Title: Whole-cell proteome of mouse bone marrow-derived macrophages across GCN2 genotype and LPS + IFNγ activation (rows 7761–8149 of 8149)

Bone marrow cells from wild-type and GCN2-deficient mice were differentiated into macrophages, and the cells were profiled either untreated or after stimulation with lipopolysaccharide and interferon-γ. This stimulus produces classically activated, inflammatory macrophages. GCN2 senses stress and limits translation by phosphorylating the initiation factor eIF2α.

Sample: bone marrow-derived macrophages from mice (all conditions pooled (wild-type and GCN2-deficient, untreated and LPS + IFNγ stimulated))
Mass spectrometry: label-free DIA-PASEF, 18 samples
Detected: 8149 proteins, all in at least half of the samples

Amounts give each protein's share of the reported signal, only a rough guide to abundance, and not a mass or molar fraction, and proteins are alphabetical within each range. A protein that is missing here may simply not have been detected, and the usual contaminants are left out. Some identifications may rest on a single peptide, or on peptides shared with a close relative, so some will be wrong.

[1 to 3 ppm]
2310022A10Rik; 2410004B18Rik; 9130019O22Rik; Acvr1b; Adnp2; Aen; Agap1; Ahr; Airim; Akap1; Akna; Akr1c12; Alg6; Alkbh4; Alpl; Amz1; Anapc11; Anapc13; Ankrd11; Antxr1; Arel1; Arhgap11a; Arhgap21; Arl5c; Aspm; Aspn; Atf6.
Atg4d; Atp9a; Avpi1; Bbip1; Bet1; Bfsp2; Blzf1; Bmpr2; Brip1; Cacna2d3; Ccdc28a; Ccl8; Ccnd3; Ccne1; Cdc26; Cdca2; Cdca3; Cdkn2b; Cds1; Cep120; Cep85; Cep95; Chek1; Chil4; Chml; Chpf2; Cish.
Cited2; Ckap2; Clec16a; Clk4/Clk1; Cmtm4; Col11a2; Cop1; Cpa1; Crip2; Cst7; Cwf19l2; Cyp4f39; D2hgdh; Dbn1; Dcaf1; Dcaf15; Dcun1d4; Ddb2; Desi1; Dgat1; Dmtf1; Dmxl2; Dna2; Dnaaf9; Dnajb2; Dnajc28; Dusp1.
Dusp16; Dusp2; Dusp9; Dvl1; Dync2i2; Eaf1; Edrf1; Eef2kmt; Epc2; Ess2; Fam185a; Fancg; Fbxl3; Fhl1; Flrt3; Foxj2; Fpgt; Fxyd2; Fzr1; Gadd45b; Galnt6; Gm12185; Gm17266; Gm28778; Gpbp1; Gpd1; Gpn3.
Gpr180; Gpsm2; Grk5; Habp4; Haspin; Hdhd3; Hgd; Hspa12a; Iap; Ibtk; Ifi213; Il12rb1; Il4i1; Ino80b; Inpp4b; Iqce; Jag1; Jrkl; Kcna3; Kcnj2; Kctd5; Kdr; Klf3; Klhdc3; Klhl26; Kmt2c; Kmt2d.
Kmt2e; Kynu; L1cam; Ldaf1; Leng9; Leprot; Lfng; Lgalsl; Lmo4; Lpar5; Lpin1; Ltbp1; Ltc4s; Maml1; Mapkapk5; Marchf6; Marveld1; Mbtps1; Mdm1; Med19; Mettl18; Mfsd6; Micu3; Mid1ip1; Mllt10; Mmp2; Mpg.
Mr1; Mrm1; Msl1; mt-Co3; mt-Nd2; Mtmr4; Mtnd4l; Mtus1; N4bp2; N4bp2l1; Naa60; Naf1; Ncoa1; Ncoa2; Nek4; Nell2; Neurl4; Nhej1; Nipa1; Nlrp10; Nlrp1b; Nr3c2; Nrcam; Nt5c1a; Nudt13; Nudt8; Ogfrl1.
Olfm1; Oscp1; Palm3; Papolg; Paqr4; Paxx; Pcdh7; Pclaf; Pde3b; Pde4b; Pdk2; Pdss2; Per1; Pf4; Phf20; Plagl2; Plekhg2; Plekhh3; Plvap; Pomt1; Ppm1k; Prg4; Prodh; Prr5l; Ptger4; Ptgir; Ptp4a1.
Ptprs; Pttg1; Pwwp3a; Rab40c; Rabl2; Rangrf; Rapgef5; Rbm4b; Repin1; Retnlg; Rexo1; Rhox3f; Rilp; Rlf; Rnase4; Rnf146; Rnf216; Rnf4; Rnf41; Robo1/Robo2; Rundc1; Sclt1; Serpini1; Sfmbt1; Sgtb; Sh3bp5l; Shprh.
Siglec12; Ska3; Skint6; Slc25a26; Slc2a9; Slco3a1; Slfn3; Smad5; Snrnp35; Sntb1; Snx21; Spag5; Spata2l; Spring1; Spry2; Spry3; Spsb1; Srebf2; Srgap3; St8sia4; Stat4; Suco; Suds3; Tasp1; Tatdn2; Tbc1d31; Tcf12.
Tcf20; Tdpoz8; Tet3; Thap4; Timd4; Timp1; Tmc8; Tmco3; Tmem120b; Tmem50a; Tmtc2; Tmub2; Tox2; Tp53; Tpbg; Traf3ip2; Trim27; Trim44; Trp53rkb; Trpm4; Ttk; Txnrd3; Ube2w; Usp22/Usp27x; Usp36; Usp45; Vps13b.
Wdsub1; Yaf2; Ydjc; Zbed3; Zbtb1; Zcrb1; Zdhhc12; Zfp358; Zfp41; Zfp62; Zfp971; Zkscan1; Zmat3; Znf131; Znf260; Znf280d; Znf48; Znf574; Znf629; Znf655; Znf691; Znf710; Znf771; Znf865; Znhit6; Zup1.

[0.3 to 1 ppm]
2310061I04Rik; Arl10; Arl4a; Ash1l; Atrnl1; Camp; Ccdc32; Ccdc59; Cdc42ep3; Cenpb; Cyp39a1; Dennd4a; Dkk3; Dtnb; Dyrk1b; Fam210b; Fbxl6; Fggy; Fgr; Fkbp7; Gabpb1; Gatad1; Gbp11; Itpripl1.
Jmjd7; Katnip; Kctd7; Klhl24; Lmo2; Lrp12; N4bp2l2; Naip7; Nek1; Paqr7; Pcgf2; Pls1; Prph; Rab39a; Rad51; Ralgps2; Rbfox2; Rfxank; Serpinh1; Sgo1; Sh2b2; Shq1; Skt; Slc25a35.
Slc25a44; Slx4ip; Smim40; Spon2; Tmem176b; Tmem39b; Tmem51; Tmsb15b1; Tomm7; Top3a; Trak2; Zfp455; Zfp644; Zfp954; Znf639.

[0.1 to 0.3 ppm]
E130114P18Rik; Rhoj; Slc25a42.